**Proteins in extracellular vesicles from mouse MC38 colon adenocarcinoma cells grown under hypoxia (1 to 167 of 1678)**

MC38 is a mouse colon adenocarcinoma cell line widely used as a transplantable tumour model. Unmodified cells were cultured for 24 hours at 1% oxygen in medium with vesicle-depleted fetal bovine serum. Vesicles were taken from the culture supernatant by filtration, concentration and size-exclusion chromatography, then digested and analysed by label-free data-independent mass spectrometry.

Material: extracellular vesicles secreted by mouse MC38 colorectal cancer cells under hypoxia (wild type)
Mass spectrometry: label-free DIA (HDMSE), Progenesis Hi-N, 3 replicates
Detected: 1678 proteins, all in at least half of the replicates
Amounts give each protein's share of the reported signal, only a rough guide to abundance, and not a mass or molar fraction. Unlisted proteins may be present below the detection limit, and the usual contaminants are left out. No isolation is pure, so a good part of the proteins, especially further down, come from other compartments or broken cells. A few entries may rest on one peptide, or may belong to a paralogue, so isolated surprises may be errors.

Hsp90ab1 (Heat shock protein HSP 90-beta) [P11499]: 1.2%, annotated in: cytoplasm and melanosome; Hsp90aa1 (Heat shock protein HSP 90-alpha) [P07901]: 1.2%, annotated in: nucleus and cytoplasm; H4c1 (Histone H4) [P62806]: 1.2%, annotated in: nucleus and chromosome; Ldha (L-lactate dehydrogenase A chain) [P06151]: 1.2%, annotated in: cytoplasm; Cltc (Clathrin heavy chain 1) [Q68FD5]: 1.1%, annotated in: cytoplasmic vesicle membrane and membrane; Set (Protein SET) [Q9EQU5]: 1.1%, annotated in: cytoplasm and cytosol; Ncl (Nucleolin) [P09405]: 1%, annotated in: nucleus and nucleolus; Gsr (Glutathione reductase, mitochondrial) [P47791]: 0.98%, annotated in: mitochondrion and cytoplasm; Hspd1 (60 kDa heat shock protein, mitochondrial) [P63038]: 0.93%, annotated in: mitochondrion; Sfn (14-3-3 protein sigma) [O70456]: 0.8%, annotated in: cytoplasm and nucleus; Psma7 (Proteasome subunit alpha type-7) [Q9Z2U0]: 0.76%, annotated in: cytoplasm and nucleus; Psma6 (Proteasome subunit alpha type-6) [Q9QUM9]: 0.74%, annotated in: cytoplasm and nucleus; Actb (Actin, cytoplasmic 1) [P60710]: 0.74%, annotated in: cytoplasm and cytoskeleton; Psmb6 (Proteasome subunit beta type-6) [Q60692]: 0.73%, annotated in: cytoplasm and nucleus; Hspa8 (Heat shock cognate 71 kDa protein) [P63017]: 0.71%, annotated in: cytoplasm and melanosome; Sqstm1 (Sequestosome-1) [Q64337]: 0.66%, annotated in: cytoplasmic vesicle and autophagosome; Psma2 (Proteasome subunit alpha type-2) [P49722]: 0.59%, annotated in: cytoplasm and nucleus; Atg3 (Ubiquitin-like-conjugating enzyme ATG3) [Q9CPX6]: 0.57%, annotated in: cytoplasm; Myl6 (Myosin light polypeptide 6) [Q60605]: 0.57%.
Hsp90b1 (Endoplasmin) [P08113]: 0.56%, annotated in: endoplasmic reticulum and sarcoplasmic reticulum lumen; Oga (Protein O-GlcNAcase) [Q9EQQ9]: 0.56%, annotated in: cytoplasm and nucleus; Vcp (Transitional endoplasmic reticulum ATPase) [Q01853]: 0.56%, annotated in: cytoplasm and cytosol; Psmb2 (Proteasome subunit beta type-2) [Q9R1P3]: 0.55%, annotated in: cytoplasm and nucleus; Psma4 (Proteasome subunit alpha type-4) [Q9R1P0]: 0.55%, annotated in: cytoplasm and nucleus; Rdx (Radixin) [P26043]: 0.55%, annotated in: cell membrane and cytoplasm; Blmh (Bleomycin hydrolase) [Q8R016]: 0.53%, annotated in: cytoplasm and cytoplasmic granule; H3: 0.52%; Psmb5 (Proteasome subunit beta type-5) [O55234]: 0.52%, annotated in: cytoplasm and nucleus; Pkm (Pyruvate kinase PKM) [P52480]: 0.51%, annotated in: cytoplasm and nucleus; Rbbp4 (Histone-binding protein RBBP4) [Q60972]: 0.5%, annotated in: nucleus and chromosome; Eno1 (Alpha-enolase) [P17182]: 0.5%, annotated in: cytoplasm and cell membrane; H2bc14 (Histone H2B type 1-M) [P10854]: 0.5%, annotated in: nucleus and chromosome; App (Amyloid-beta precursor protein) [P12023]: 0.47%, annotated in: cell membrane and membrane; Calr (Calreticulin) [P14211]: 0.47%, annotated in: endoplasmic reticulum and cytoplasm; Ywhaz (14-3-3 protein zeta/delta) [P63101]: 0.45%, annotated in: cytoplasm and melanosome; Nme1 (Nucleoside diphosphate kinase A) [P15532]: 0.44%, annotated in: cytoplasm and nucleus; Psma3 (Proteasome subunit alpha type-3) [O70435]: 0.43%, annotated in: cytoplasm and nucleus; Thbs2 (Thrombospondin-2) [Q03350]: 0.41%.
Aatf (Protein AATF) [Q9JKX4]: 0.4%, annotated in: nucleus and nucleolus; Nif3l1 (NIF3-like protein 1) [Q9EQ80]: 0.39%, annotated in: cytoplasm and nucleus; Tuba1c (Tubulin alpha-1C chain) [P68373]: 0.39%, annotated in: cytoplasm and cytoskeleton; Npm1 (Nucleophosmin) [Q61937]: 0.37%, annotated in: nucleus and nucleolus; Psma5 (Proteasome subunit alpha type-5) [Q9Z2U1]: 0.37%, annotated in: cytoplasm and nucleus; Sptbn1 (Spectrin beta chain, non-erythrocytic 1) [Q62261]: 0.36%, annotated in: cytoplasm and cytoskeleton; Ywhae (14-3-3 protein epsilon) [P62259]: 0.35%, annotated in: nucleus and cytoplasm; Nap1l1 (Nucleosome assembly protein 1-like 1) [P28656]: 0.34%, annotated in: nucleus and cytoplasm; Txnrd1 (Thioredoxin reductase 1, cytoplasmic) [Q9JMH6]: 0.34%, annotated in: cytoplasm; Atp5f1a (ATP synthase F(1) complex subunit alpha, mitochondrial) [Q03265]: 0.34%, annotated in: mitochondrion and cell membrane; P4hb (Protein disulfide-isomerase) [P09103]: 0.33%, annotated in: endoplasmic reticulum and melanosome; Cnot1 (CCR4-NOT transcription complex subunit 1) [Q6ZQ08]: 0.33%, annotated in: cytoplasm and p-body; Hnrnpr: 0.33%; Hspa4 (Heat shock 70 kDa protein 4) [Q61316]: 0.32%, annotated in: cytoplasm; Cstf3 (Cleavage stimulation factor subunit 3) [Q99LI7]: 0.32%, annotated in: nucleus; Flna (Filamin-A) [Q8BTM8]: 0.32%, annotated in: cytoplasm and cell cortex; Hspa5 (Endoplasmic reticulum chaperone BiP) [P20029]: 0.32%, annotated in: endoplasmic reticulum and melanosome; Lrguk (Leucine-rich repeat and guanylate kinase domain-containing protein) [Q9D5S7]: 0.31%, annotated in: cytoplasmic vesicle and secretory vesicle; Pgd (6-phosphogluconate dehydrogenase, decarboxylating) [Q9DCD0]: 0.31%, annotated in: cytoplasm.
Syngap1 (Ras/Rap GTPase-activating protein SynGAP) [F6SEU4]: 0.3%, annotated in: membrane and synapse; Ganab (Neutral alpha-glucosidase AB) [Q8BHN3]: 0.3%, annotated in: endoplasmic reticulum and Golgi; Psma1 (Proteasome subunit alpha type-1) [Q9R1P4]: 0.3%, annotated in: cytoplasm and nucleus; Aldoa (Fructose-bisphosphate aldolase A) [P05064]: 0.29%, annotated in: cytoplasm and myofibril; Gpi (Glucose-6-phosphate isomerase) [P06745]: 0.29%, annotated in: cytoplasm and secreted; Tkt (Transketolase) [P40142]: 0.29%; Ywhag (14-3-3 protein gamma) [P61982]: 0.29%, annotated in: cytoplasm and cytosol; Rplp0 (Large ribosomal subunit protein uL10) [P14869]: 0.29%, annotated in: nucleus and cytoplasm; Isyna1 (Inositol-3-phosphate synthase 1) [Q9JHU9]: 0.29%, annotated in: cytoplasm; Ipo5 (Importin-5) [Q8BKC5]: 0.28%, annotated in: cytoplasm and nucleus; Psmb4 (Proteasome subunit beta type-4) [P99026]: 0.28%, annotated in: cytoplasm and nucleus; Psmb1 (Proteasome subunit beta type-1) [O09061]: 0.28%, annotated in: cytoplasm and nucleus; Myh13: 0.27%; Ptk2b (Protein-tyrosine kinase 2-beta) [Q9QVP9]: 0.27%, annotated in: cytoplasm and perinuclear region; Kpnb1 (Importin subunit beta-1) [P70168]: 0.27%, annotated in: cytoplasm and nucleus; Dhx9 (ATP-dependent RNA helicase A) [O70133]: 0.26%, annotated in: nucleus and nucleoplasm; Pfas (Phosphoribosylformylglycinamidine synthase) [Q5SUR0]: 0.26%, annotated in: cytoplasm; Clu (Clusterin) [Q06890]: 0.26%, annotated in: secreted and nucleus; Atp2c1 (Calcium-transporting ATPase type 2C member 1) [Q80XR2]: 0.26%, annotated in: Golgi.
Eef2 (Elongation factor 2) [P58252]: 0.26%, annotated in: cytoplasm and nucleus; Kctd12 (BTB/POZ domain-containing protein KCTD12) [Q6WVG3]: 0.26%, annotated in: presynaptic cell membrane and postsynaptic cell membrane; Fn1 (Fibronectin) [P11276]: 0.26%, annotated in: secreted and extracellular space; Ahcy (Adenosylhomocysteinase) [P50247]: 0.25%, annotated in: cytoplasm and melanosome; Dnpep (Aspartyl aminopeptidase) [Q9Z2W0]: 0.25%, annotated in: cytoplasm; Alad (Delta-aminolevulinic acid dehydratase) [P10518]: 0.25%, annotated in: cytoplasm and cytosol; Lap3 (Cytosol aminopeptidase) [Q9CPY7]: 0.24%, annotated in: cytoplasm; Sdcbp (Syntenin-1) [O08992]: 0.24%, annotated in: cell junction and focal adhesion; Postn (Periostin) [Q62009]: 0.24%, annotated in: Golgi and secreted; Ephb1 (Ephrin type-B receptor 1) [Q8CBF3]: 0.24%, annotated in: cell membrane and early endosome membrane; Adsl (Adenylosuccinate lyase) [P54822]: 0.23%; Snrpe (Small nuclear ribonucleoprotein E) [P62305]: 0.23%, annotated in: cytoplasm and cytosol; Kif5b (Kinesin-1 heavy chain) [Q61768]: 0.23%, annotated in: cytoplasm and cytoskeleton; Ide (Insulin-degrading enzyme) [Q9JHR7]: 0.23%, annotated in: cytoplasm and cytosol; Ctnnb1 (Catenin beta-1) [Q02248]: 0.23%, annotated in: cytoplasm and nucleus; Myh11 (Myosin-11) [O08638]: 0.22%, annotated in: melanosome and cytoplasm; Tsn (Translin) [Q62348]: 0.22%, annotated in: cytoplasm and nucleus; Cops4 (COP9 signalosome complex subunit 4) [O88544]: 0.22%, annotated in: cytoplasm and nucleus; Pdcd4 (Programmed cell death protein 4) [Q61823]: 0.21%, annotated in: nucleus and cytoplasm.
Cct3 (T-complex protein 1 subunit gamma) [P80318]: 0.21%, annotated in: cytoplasm; Spats2 (Spermatogenesis-associated serine-rich protein 2) [Q8K1N4]: 0.21%, annotated in: cytoplasm; Actn4 (Alpha-actinin-4) [P57780]: 0.21%, annotated in: nucleus and cytoplasm; Apeh (Acylamino-acid-releasing enzyme) [Q8R146]: 0.2%, annotated in: cytoplasm; Tubb5 (Tubulin beta-5 chain) [P99024]: 0.2%, annotated in: cytoplasm and cytoskeleton; Psmc4 (26S proteasome regulatory subunit 6B) [P54775]: 0.2%, annotated in: cytoplasm and nucleus; Psmb3 (Proteasome subunit beta type-3) [Q9R1P1]: 0.2%, annotated in: cytoplasm and nucleus; Gsto1 (Glutathione S-transferase omega-1) [O09131]: 0.2%, annotated in: cytoplasm and cytosol; Atp6v1b2 (V-type proton ATPase subunit B, brain isoform) [P62814]: 0.19%, annotated in: apical cell membrane and melanosome; Psmd3 (26S proteasome non-ATPase regulatory subunit 3) [P14685]: 0.19%; Gm5591: 0.19%; Rps3 (Small ribosomal subunit protein uS3) [P62908]: 0.19%, annotated in: cytoplasm and nucleus; Pgk1 (Phosphoglycerate kinase 1) [P09411]: 0.19%, annotated in: cytoplasm and cytosol; Rps16 (Small ribosomal subunit protein uS9) [P14131]: 0.19%, annotated in: cytoplasm and nucleus; Prdx1 (Peroxiredoxin-1) [P35700]: 0.19%, annotated in: cytoplasm; Huwe1 (E3 ubiquitin-protein ligase HUWE1) [Q7TMY8]: 0.18%, annotated in: cytoplasm and nucleus; Nme2 (Nucleoside diphosphate kinase B) [Q01768]: 0.18%, annotated in: cytoplasm and cell projection; Slc3a2 (Amino acid transporter heavy chain SLC3A2) [P10852]: 0.18%, annotated in: apical cell membrane and cell membrane; Tead2 (Transcriptional enhancer factor TEF-4) [P48301]: 0.18%, annotated in: nucleus.
Prkcsh (Glucosidase 2 subunit beta) [O08795]: 0.18%, annotated in: endoplasmic reticulum; Ppp1r7 (Protein phosphatase 1 regulatory subunit 7) [Q3UM45]: 0.18%, annotated in: nucleus; Spsb1 (SPRY domain-containing SOCS box protein 1) [Q9D5L7]: 0.18%, annotated in: cytoplasm and cytosol; Man2b1 (Lysosomal alpha-mannosidase) [O09159]: 0.17%, annotated in: lysosome; Ddb1 (DNA damage-binding protein 1) [Q3U1J4]: 0.17%, annotated in: cytoplasm and nucleus; Acly (ATP-citrate synthase) [Q91V92]: 0.17%, annotated in: cytoplasm and cytosol; Cct8 (T-complex protein 1 subunit theta) [P42932]: 0.17%, annotated in: cytoplasm and cytoskeleton; Rps18 (Small ribosomal subunit protein uS13) [P62270]: 0.17%, annotated in: cytoplasm; Psme3 (Proteasome activator complex subunit 3) [P61290]: 0.17%, annotated in: nucleus and cytoplasm; Slc2a1 (Solute carrier family 2, facilitated glucose transporter member 1) [P17809]: 0.17%, annotated in: cell membrane and photoreceptor inner segment; Rnf213 (E3 ubiquitin-protein ligase RNF213) [E9Q555]: 0.16%, annotated in: cytoplasm and cytosol; Dkc1 (H/ACA ribonucleoprotein complex subunit DKC1) [Q9ESX5]: 0.16%, annotated in: nucleus and nucleolus; Gcn1 (Stalled ribosome sensor GCN1) [E9PVA8]: 0.16%, annotated in: cytoplasm; Rps15a (Small ribosomal subunit protein uS8) [P62245]: 0.16%, annotated in: cytoplasm and nucleus; Eef1b (Elongation factor 1-beta) [O70251]: 0.16%; Lsr (Lipolysis-stimulated lipoprotein receptor) [Q99KG5]: 0.16%, annotated in: cell membrane and cell junction; Eif3a (Eukaryotic translation initiation factor 3 subunit A) [P23116]: 0.16%, annotated in: cytoplasm and cytoskeleton; Pygm (Glycogen phosphorylase, muscle form) [Q9WUB3]: 0.16%; Xpnpep1 (Xaa-Pro aminopeptidase 1) [Q6P1B1]: 0.16%, annotated in: cytoplasm and cytosol.
Notum (Palmitoleoyl-protein carboxylesterase NOTUM) [Q8R116]: 0.15%, annotated in: secreted; Psmb7 (Proteasome subunit beta type-7) [P70195]: 0.15%, annotated in: cytoplasm and nucleus; Vcl (Vinculin) [Q64727]: 0.15%, annotated in: cell membrane and cell junction; Cct6a (T-complex protein 1 subunit zeta) [P80317]: 0.15%, annotated in: cytoplasm; Psmd8 (26S proteasome non-ATPase regulatory subunit 8) [Q9CX56]: 0.15%; Cylc1 (Cylicin-1) [A0A1B0GR13]: 0.15%, annotated in: cytoplasm and cytoskeleton; Prep (Prolyl endopeptidase) [Q9QUR6]: 0.15%, annotated in: cytoplasm; Eef1d (Elongation factor 1-delta) [P57776]: 0.15%, annotated in: nucleus; Uba1 (Ubiquitin-like modifier-activating enzyme 1) [Q02053]: 0.15%, annotated in: cytoplasm and mitochondrion; Dnah14: 0.15%; Tardbp (TAR DNA-binding protein 43) [Q921F2]: 0.15%, annotated in: nucleus and cytoplasm; Septin9 (Septin-9) [Q80UG5]: 0.15%, annotated in: cytoplasm and cytoskeleton; Pnp (Purine nucleoside phosphorylase) [P23492]: 0.15%, annotated in: cytoplasm; Ppl (Periplakin) [Q9R269]: 0.15%, annotated in: cell junction and desmosome; Xrra1 (X-ray radiation resistance-associated protein 1) [Q3U3V8]: 0.15%, annotated in: cytoplasm and nucleus; Tpi1 (Triosephosphate isomerase) [P17751]: 0.15%, annotated in: cytoplasm; Fat1: 0.14%; Cd47 (Leukocyte surface antigen CD47) [Q61735]: 0.14%, annotated in: cell membrane; Gpc1 (Glypican-1) [Q9QZF2]: 0.14%, annotated in: cell membrane and endosome.
Pxdn (Peroxidasin homolog) [Q3UQ28]: 0.14%, annotated in: secreted and extracellular space; Mug1 (Murinoglobulin-1) [P28665]: 0.14%, annotated in: secreted; Abr (Active breakpoint cluster region-related protein) [Q5SSL4]: 0.14%, annotated in: cell projection and dendritic spine; Cx3cl1 (Fractalkine) [O35188]: 0.14%, annotated in: cell membrane and secreted; C3 (Complement C3) [P01027]: 0.14%, annotated in: secreted and cell surface; Ulk4 (Serine/threonine-protein kinase ULK4) [Q3V129]: 0.14%; Tcp1 (T-complex protein 1 subunit alpha) [P11983]: 0.14%, annotated in: cytoplasm and cytosol; Prom1 (Prominin-1) [O54990]: 0.14%, annotated in: apical cell membrane and cell projection; Psat1 (Phosphoserine aminotransferase) [Q99K85]: 0.14%; Rpl19 (Large ribosomal subunit protein eL19) [P84099]: 0.14%, annotated in: cytoplasm; Minpp1 (Multiple inositol polyphosphate phosphatase 1) [Q9Z2L6]: 0.14%, annotated in: endoplasmic reticulum and secreted; Sdc4 (Syndecan-4) [O35988]: 0.14%, annotated in: membrane and secreted; Cdh1 (Cadherin-1) [P09803]: 0.14%, annotated in: cell junction and adherens junction; Rpsa (Small ribosomal subunit protein uS2) [P14206]: 0.14%, annotated in: cell membrane and cytoplasm; Eef1g (Elongation factor 1-gamma) [Q9D8N0]: 0.14%.

The most abundant proteins include the heat shock chaperones HSP90-alpha and -beta, HSC70 and HSP60, together with many subunits of the 20S proteasome core (alpha 2 to 7, beta 2, 5 and 6). Glycolytic enzymes such as lactate dehydrogenase A, pyruvate kinase and alpha-enolase also rank high, fitting hypoxic tumour cells, as do core histones and nucleolar proteins. Proteins could be reported from a single peptide, so some lower-abundance identifications may be false matches.